Title: EIF3H (Eukaryotic translation initiation factor 3 subunit H), Homo sapiens [O15372] (entries 1 to 256 of 1026)

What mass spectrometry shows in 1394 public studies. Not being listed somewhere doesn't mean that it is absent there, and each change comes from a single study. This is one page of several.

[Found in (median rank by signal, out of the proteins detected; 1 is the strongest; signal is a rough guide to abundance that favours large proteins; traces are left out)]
- SU-DIPGXIII cells  rank 95 of 2600 (1 study)
- SCaBER cells  rank 210 of 5400 (1 study)
- HFFF-TERT fibroblasts (Homo sapiens with human cytomegalovirus)  rank 240 of 5800 (1 study)
- OCI cells  rank 170 of 2900 (1 study)
- osteosarcoma cells  rank 290 of 7100 (1 study)
- giant cell tumor of bone cells  rank 310 of 7000 (1 study)
- cultured breast cell line  rank 300 of 6900 (1 study)
- Flp-In T-REx 293 cells  rank 360 of 8300 (1 study)
- MFM223 and MDA-MB-231 cells  rank 370 of 6900 (1 study)
- A2780 cells  rank 390 of 7300 (3 studies, 280 to 710)
- HCCLM3 cells  rank 360 of 5800 (1 study)
- osteoblasts  rank 400 of 7100 (1 study)
- HEK293T cells (Homo sapiens with Severe acute respiratory syndrome coronavirus 2)  rank 350 of 5200 (1 study)
- HLE-B3 cells  rank 330 of 4600 (1 study)
- TIG-3 cells  rank 410 of 6700 (1 study)
- 1BR3-hTERT cells  rank 440 of 7400 (1 study)
- urothelial cells (Homo sapiens with BK polyomavirus)  rank 450 of 7500 (1 study)
- urothelial cells  rank 460 of 7500 (1 study)
- low-grade serous ovarian cancer cells  rank 320 of 3400 (1 study)
- 293T cells (Homo sapiens with Severe acute respiratory syndrome coronavirus 2)  rank 480 of 7600 (1 study)
- A549 cells (Homo sapiens with Human adenovirus C serotype 5)  rank 420 of 5600 (1 study)
- luminal progenitor cells  rank 430 of 5800 (1 study)
- Mast97 cells  rank 520 of 8700 (1 study)
- brain endothelial cells  rank 530 of 8500 (1 study)
- aortic smooth muscle cells  rank 420 of 5300 (1 study)
- IMR-32 cells  rank 340 of 3200 (1 study)
- EA.hy926 cells  rank 550 of 7900 (2 studies, 510 to 590)
- MAST109 cells  rank 580 of 8700 (1 study)
- LS180 cells  rank 660 of 11000 (1 study)
- SK-MEL-239 cells  rank 440 of 4700 (1 study)
- 1321N1 cells  rank 660 of 11000 (1 study)
- kidney endothelial cells  rank 590 of 8500 (1 study)
- hematopoietic stem cells  rank 380 of 3500 (1 study)
- prostate cancer cells  rank 540 of 7100 (3 studies, 250 to 1400)
- RC-K8 cells  rank 570 of 7800 (1 study)
- SaOS-2 cells  rank 480 of 5400 (2 studies, 140 to 810)
- colorectal cancer organoids  rank 510 of 6200 (3 studies, 410 to 560)
- QBI-293 cells  rank 540 of 7000 (1 study)
- renal proximal tubular epithelial cells (Homo sapiens with BK polyomavirus)  rank 570 of 7500 (1 study)
- patient-derived tumoroids  rank 540 of 6600 (1 study)
- RKO cells  rank 480 of 5200 (9 studies, middle half 450 to 730)
- lung endothelial cells  rank 620 of 8500 (1 study)
- HEK293 Flp-In cells  rank 610 of 8400 (1 study)
- intrahepatic cholangiocarcinoma cell lines  rank 350 of 2700 (1 study)
- renal proximal tubular epithelial cells  rank 600 of 7500 (1 study)
- KCNR cells  rank 640 of 8700 (1 study)
- blood outgrowth endothelial cells  rank 630 of 8300 (1 study)
- HAP1 cells  rank 580 of 7000 (12 studies, middle half 500 to 690)
- JHOC-5 cells  rank 580 of 6900 (2 studies, 410 to 750)
- liver endothelial cells  rank 640 of 8400 (1 study)
- RT-112 cells  rank 350 of 2600 (2 studies, 260 to 450)
- neural stem cells  rank 640 of 8400 (2 studies, 570 to 710)
- H1792 cells  rank 380 of 2900 (1 study)
- lymphoma cell lines  rank 680 of 9100 (1 study)
- ES-2 cells  rank 500 of 4800 (1 study)
- U1 cells (Homo sapiens with Human immunodeficiency virus 1)  rank 580 of 6400 (1 study)
- AML cells  rank 560 of 5800 (4 studies, 420 to 1800)
- low-grade serous ovarian carcinoma cell lines  rank 540 of 5500 (1 study)
- C-28/I2 cells  rank 460 of 3800 (1 study)
- HEL cells  rank 550 of 5500 (1 study)
- cardiac endothelial cells  rank 680 of 8400 (1 study)
- GP2d cells  rank 580 of 6200 (1 study)
- 293T cells  rank 550 of 5400 (2 studies, 460 to 640)
- SK-MEL-147 cells  rank 670 of 8000 (1 study)
- EGI-1 cells  rank 570 of 5800 (1 study)
- NALM-6 cells  rank 680 of 8100 (1 study)
- NCI-H1975 cells  rank 570 of 5500 (2 studies, 510 to 620)
- RD cells (Homo sapiens with Enterovirus A71)  rank 390 of 2600 (1 study)
- BT40 cells  rank 530 of 4600 (1 study)
- LUHMES cells  rank 530 of 4700 (2 studies, 270 to 800)
- limbal epithelial stem cells  rank 500 of 4100 (1 study)
- KM12 cells  rank 580 of 5500 (2 studies, 500 to 650)
- BLM cells  rank 690 of 7700 (1 study)
- SK-MEL-2 cells  rank 640 of 6600 (1 study)
- KBM-7 cells  rank 690 of 7500 (1 study)
- Ramos cells  rank 530 of 4500 (5 studies, 280 to 760)
- LNCaP AI cells  rank 650 of 6700 (1 study)
- aortic endothelial cells  rank 620 of 6100 (2 studies, 600 to 650)
- OCI-AML2 cells  rank 580 of 5200 (2 studies, 290 to 860)
- HT-1080 cells  rank 570 of 5000 (5 studies, 310 to 810)
- pancreatic cancer cell lines  rank 480 of 3500 (1 study)
- DU145 cells  rank 630 of 6200 (2 studies, 590 to 670)
- T-REx-293 cells  rank 680 of 7100 (2 studies, 610 to 750)
- A375 cells  rank 620 of 5800 (15 studies, middle half 540 to 770)
- vertebra bone marrow  rank 600 of 5400 (1 study)
- KM12C cells  rank 670 of 6800 (1 study)
- A549-ACE2 cells (Homo sapiens with Severe acute respiratory syndrome-related coronavirus)  rank 620 of 5700 (1 study)
- HCT116 cells  rank 600 of 5300 (33 studies, middle half 520 to 750)
- endothelial colony forming cells  rank 760 of 8300 (1 study)
- MelJuSo cells  rank 590 of 5000 (2 studies, 530 to 650)
- Flp-In 293 cells  rank 730 of 7700 (1 study)
- LS174T cells  rank 570 of 4700 (2 studies, 430 to 720)
- RERF-LC-KJ cells  rank 480 of 3300 (1 study)
- OVCAR-3 cells  rank 720 of 7300 (3 studies, 680 to 1800)
- NLF cells  rank 510 of 3600 (1 study)
- OECM-1 cells  rank 690 of 6700 (1 study)
- iPSC-derived neural stem cells (Homo sapiens with Zika virus)  rank 330 of 1500 (1 study)
- fibroblasts (Homo sapiens with human cytomegalovirus)  rank 690 of 6600 (1 study)
- A549-ACE2 cells (Homo sapiens with Severe acute respiratory syndrome coronavirus 2)  rank 640 of 5700 (3 studies, 630 to 790)
- OV81.2 cells  rank 720 of 7200 (1 study)
- MV4-11 cells  rank 680 of 6300 (6 studies, 280 to 1200)
- embryoid bodies  rank 730 of 7200 (1 study)
- Ewing sarcoma xenograft tumors (Homo sapiens with Mus musculus)  rank 640 of 5600 (1 study)
- 143B cells  rank 580 of 4500 (1 study)
- SW480 cells  rank 700 of 6700 (8 studies, middle half 640 to 780)
- tumor pericytes  rank 640 of 5600 (1 study)
- A549-ACE2 cells  rank 650 of 5700 (3 studies, 610 to 760)
- NCI-H2030 cells  rank 650 of 5600 (2 studies, 490 to 810)
- imBMEP-A cells  rank 510 of 3500 (1 study)
- mesangial cells  rank 720 of 6800 (1 study)
- NT2 cells  rank 680 of 6100 (2 studies, 660 to 690)
- A673 cells  rank 670 of 5900 (2 studies, 610 to 730)
- A431/CCKBR cells  rank 520 of 3500 (1 study)
- SNU-C5 cells (Homo sapiens with Escherichia coli)  rank 840 of 9100 (1 study)
- JeKo-1 cells  rank 650 of 5500 (1 study)
- OCI-AML5 cells  rank 680 of 5900 (1 study)
- BJ-5ta cells  rank 710 of 6400 (1 study)
- iPSC-derived cardiomyocyte differentiation culture  rank 580 of 4400 (1 study)
- KM12SM cells  rank 730 of 6700 (1 study)
- tumor  rank 700 of 6200 (1 study)
- gingival fibroblasts (Homo sapiens with Human alphaherpesvirus 1)  rank 640 of 5200 (1 study)
- LPS141 cells  rank 730 of 6600 (1 study)
- LM2 cells  rank 770 of 7400 (1 study)
- OKF6/TERT1 cells  rank 580 of 4100 (1 study)
- iPSC-derived neural stem cells (Homo sapiens with Dengue virus)  rank 350 of 1500 (1 study)
- SH-SY5Y cells  rank 760 of 7100 (15 studies, middle half 610 to 980)
- HT-29 cells  rank 760 of 7100 (6 studies, 620 to 1800)
- EOL-1 cells  rank 690 of 5900 (1 study)
- MCF7 and T47D cells  rank 780 of 7400 (1 study)
- HaCaT cells (Homo sapiens with Human alphaherpesvirus 1)  rank 690 of 5800 (1 study)
- Panc-1 cells  rank 680 of 5600 (8 studies, middle half 500 to 720)
- KMS-34 cells  rank 620 of 4700 (1 study)
- MO3.13 cells  rank 390 of 1800 (4 studies, 290 to 540)
- bone marrow plasma cells  rank 640 of 4900 (2 studies, 520 to 760)
- pelvis bone marrow  rank 680 of 5500 (1 study)
- induced pluripotent stem cells  rank 760 of 7000 (20 studies, middle half 620 to 970)
- VCaP cells  rank 730 of 6300 (2 studies, 690 to 760)
- Huh1 cells  rank 710 of 5900 (2 studies, 540 to 870)
- MDA-MB-231 cells  rank 600 of 4200 (39 studies, middle half 460 to 850)
- SeAx cells  rank 540 of 3500 (1 study)
- DLD-1 cells  rank 580 of 3800 (9 studies, middle half 540 to 730)
- cholangiocytes  rank 810 of 7500 (1 study)
- HBEC3-KT cells  rank 640 of 4600 (1 study)
- BE(2)-C cells  rank 690 of 5400 (2 studies, 650 to 730)
- cultured adipocytes  rank 720 of 6000 (1 study)
- WPMY-1 cells  rank 520 of 3100 (1 study)
- cultured cancer cells  rank 860 of 8300 (1 study)
- LN-229 cells  rank 510 of 2900 (1 study)
- MEL202 R625G-DEG cells  rank 840 of 7900 (1 study)
- SNU-C5 cells  rank 850 of 8000 (1 study)
- KG-1 cells  rank 740 of 6000 (1 study)
- SCC13 cells  rank 630 of 4400 (1 study)
- valve interstitial cells  rank 830 of 7600 (1 study)
- HUVEC  rank 760 of 6300 (6 studies, 580 to 1400)
- breast cell lines  rank 470 of 2300 (1 study)
- placenta barrier model  rank 810 of 7000 (1 study)
- AC16 cells (Homo sapiens with Severe acute respiratory syndrome coronavirus 2)  rank 640 of 4400 (1 study)
- DKFZ-BT40 cells  rank 720 of 5600 (1 study)
- keratinocytes  rank 620 of 4100 (6 studies, 430 to 1800)
- PANC-1 and stellate cell co-culture  rank 460 of 2200 (1 study)
- HCA2 fibroblasts  rank 430 of 2000 (1 study)
- SD-1 cells  rank 740 of 5700 (1 study)
- A549 cells  rank 770 of 6100 (31 studies, middle half 690 to 970)
- Huh7 cells  rank 810 of 6900 (13 studies, middle half 730 to 960)
- memory T cells  rank 730 of 5500 (1 study)
- endothelial cells  rank 650 of 4300 (1 study)
- A549 cells (Homo sapiens with Severe acute respiratory syndrome coronavirus 2)  rank 630 of 4100 (4 studies, 380 to 860)
- Huh7 cells (Homo sapiens with Severe acute respiratory syndrome coronavirus 2)  rank 760 of 5900 (2 studies, 730 to 790)
- UM-UC-3 cells  rank 640 of 4100 (2 studies, 490 to 780)
- T cells  rank 610 of 3700 (7 studies, 220 to 900)
- retinal pigment epithelium  rank 840 of 7100 (1 study)
- mammary epithelial and breast cancer cell lines  rank 650 of 4300 (1 study)
- SK-MEL-28 cells  rank 830 of 7000 (2 studies, 620 to 1100)
- testis  rank 760 of 5700 (1 study)
- SK-N-BE(2) cells  rank 810 of 6600 (2 studies, 770 to 850)
- LS1034 cells  rank 890 of 7900 (1 study)
- hTERT RPE-1 cells  rank 850 of 7100 (3 studies, 650 to 2000)
- HD-MB03 cells  rank 660 of 4300 (2 studies, 460 to 860)
- SIG-M5 cells  rank 770 of 5800 (1 study)
- AC16 cells  rank 810 of 6500 (2 studies, 740 to 890)
- HEK293 cells  rank 750 of 5500 (52 studies, middle half 610 to 950)
- LX-2 cells  rank 860 of 7300 (2 studies, 490 to 1200)
- T-ALL cells  rank 700 of 4800 (2 studies, 360 to 1000)
- NCI-H1568 cells  rank 860 of 7200 (1 study)
- HEK293T cells  rank 720 of 5100 (48 studies, middle half 570 to 910)
- H1299 cells  rank 870 of 7300 (3 studies, 480 to 1300)
- MDA-MB-231-LM2 cells  rank 760 of 5600 (1 study)
- trophectoderm-like cells  rank 950 of 8600 (1 study)
- A549 cells (Homo sapiens with Influenza A virus)  rank 860 of 7100 (4 studies, 550 to 1300)
- hESC-derived organoids  rank 880 of 7200 (1 study)
- cancer cell lines  rank 860 of 6900 (2 studies, 520 to 1200)
- LM3 cells  rank 760 of 5300 (1 study)
- 92-1 cells  rank 570 of 2900 (1 study)
- N/TERT keratinocytes  rank 720 of 4700 (1 study)
- urothelial tumoroids  rank 650 of 3800 (1 study)
- U251 cells  rank 770 of 5400 (3 studies, 250 to 830)
- NBL-S cells  rank 660 of 3900 (1 study)
- Panc 10.05 cells  rank 780 of 5500 (1 study)
- CD34+ hematopoietic stem/progenitor cells  rank 880 of 7000 (1 study)
- HPNE cells  rank 740 of 4900 (1 study)
- BxPC-3 cells  rank 610 of 3300 (3 studies, 600 to 950)
- SW1710 cells  rank 530 of 2500 (1 study)
- MM.1S cells  rank 790 of 5600 (8 studies, middle half 730 to 920)
- NIH:OVCAR-3 cells  rank 740 of 4900 (1 study)
- ERα-CALUX cells  rank 730 of 4700 (1 study)
- cardiac organoids  rank 770 of 5200 (2 studies, 610 to 930)
- SW620 cells  rank 860 of 6500 (5 studies, 610 to 1000)
- MM6 cells  rank 820 of 5900 (1 study)
- kidney tubular epithelial cells  rank 1000 of 9200 (1 study)
- H441 cells  rank 920 of 7600 (3 studies, 540 to 1400)
- prostate cancer organoids  rank 900 of 7100 (1 study)
- MNT-1 cells  rank 810 of 5800 (2 studies, 610 to 1000)
- fibroblasts  rank 810 of 5700 (6 studies, 410 to 1200)
- SKM-1 cells  rank 830 of 6000 (1 study)
- A431 cells  rank 840 of 6200 (4 studies, 520 to 990)
- OMM2.5 cells  rank 620 of 3400 (1 study)
- HFF-1 cells (Homo sapiens with Monkeypox virus)  rank 590 of 3000 (1 study)
- NCI-H838 cells  rank 600 of 3100 (1 study)
- PL-21 cells  rank 820 of 5700 (1 study)
- MOLM-13 cells  rank 750 of 4800 (4 studies, 490 to 1400)
- myoblasts (Homo sapiens with Zika virus)  rank 620 of 3300 (1 study)
- RD cells  rank 950 of 7700 (2 studies, 730 to 1200)
- MIA PaCa-2 cells  rank 780 of 5200 (12 studies, middle half 750 to 870)
- UT-7 cells  rank 830 of 5900 (1 study)
- SW1990 cells  rank 910 of 7000 (1 study)
- SKOV3-IP1 cells  rank 860 of 6300 (1 study)
- NCI-H23 cells  rank 800 of 5400 (2 studies, 440 to 1200)
- epidermal keratinocytes  rank 550 of 2600 (2 studies, 520 to 580)
- TEX cells  rank 900 of 6800 (1 study)
- NCI-H1650 cells  rank 630 of 3300 (1 study)
- iPS cells  rank 640 of 3400 (5 studies, 430 to 1100)
- A-498 cells  rank 810 of 5300 (2 studies, 760 to 860)
- RPMI-8226 cells  rank 870 of 6200 (2 studies, 740 to 1000)
- SW1463 cells  rank 1000 of 8600 (1 study)
- bladder cancer cell lines  rank 770 of 4900 (1 study)
- umbilical vein endothelial cells  rank 710 of 4100 (6 studies, 440 to 1600)
- OVSAHO cells  rank 780 of 5000 (1 study)
- KG-1a cells  rank 860 of 6000 (1 study)
- Jurkat cells  rank 860 of 5900 (18 studies, middle half 620 to 910)
- HL-60 cells  rank 760 of 4600 (6 studies, 560 to 1400)
- Mono-Mac-6 cells  rank 870 of 6000 (1 study)
- WM-266-4 cells  rank 560 of 2500 (1 study)
- Caco-2 cells (Homo sapiens with Severe acute respiratory syndrome coronavirus 2)  rank 800 of 5100 (4 studies, 630 to 1000)
- HFFF-TERT fibroblasts (Homo sapiens with Vaccinia virus)  rank 930 of 6900 (2 studies, 910 to 960)
- Calu-3 cells  rank 970 of 7400 (2 studies)
- SK-N-BE(2) cells (Homo sapiens with Human alphaherpesvirus 3)  rank 840 of 5600 (1 study)
- urothelial tumor cells  rank 680 of 3700 (1 study)
- HUVEC-CS cells  rank 870 of 5900 (1 study)
- HFFF-TERT fibroblasts  rank 940 of 6900 (2 studies, 920 to 960)
- PLB-985 cells  rank 870 of 5900 (1 study)
- Kasumi-1 cells  rank 760 of 4500 (3 studies, 560 to 940)
- HepG2 cells  rank 880 of 6000 (20 studies, middle half 710 to 1100)
- MRC-5 cells  rank 670 of 3500 (1 study)
- Huh7 cells (Homo sapiens with MERS coronavirus)  rank 940 of 6900 (1 study)
- SUM159PT cells  rank 850 of 5600 (5 studies, 190 to 1200)
- Hs 578T cells  rank 850 of 5600 (2 studies, 770 to 940)